Title: CSLA2 (Glucomannan 4-beta-mannosyltransferase 2) in Arabidopsis thaliana

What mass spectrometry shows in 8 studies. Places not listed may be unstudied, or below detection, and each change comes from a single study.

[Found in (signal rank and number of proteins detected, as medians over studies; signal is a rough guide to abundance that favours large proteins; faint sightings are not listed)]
root; rank 2700 of 7600 (3 studies, 1500 to 3200)
seedling; rank 3200 of 4800 (2 studies, 2900 to 3400)

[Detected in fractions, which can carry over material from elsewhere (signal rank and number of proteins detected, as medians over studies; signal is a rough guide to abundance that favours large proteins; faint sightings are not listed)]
inflorescence, nuclei-enriched extract; rank 870 of 3200 (1 study)

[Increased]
imbibed (48 h) vs after-ripened seeds, monosomal fraction [seeds of Arabidopsis thaliana accession Col-0]: quantified only in Col IM mono (n=3)
nitrogen starvation vs control with nitrogen, in atg5 knockout [Arabidopsis thaliana plants]: 1.9-fold (n=4)

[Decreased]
10 mM KNO3 vs 1 mM KNO3, in Col-0 wild type [roots of 11-day-old Arabidopsis thaliana seedlings]: 2-fold (n=4)
150 mM NaCl for 2 days vs untreated, in Col-0 [seedlings of Arabidopsis thaliana Col-0]: quantified only in Col-0 control (n=3)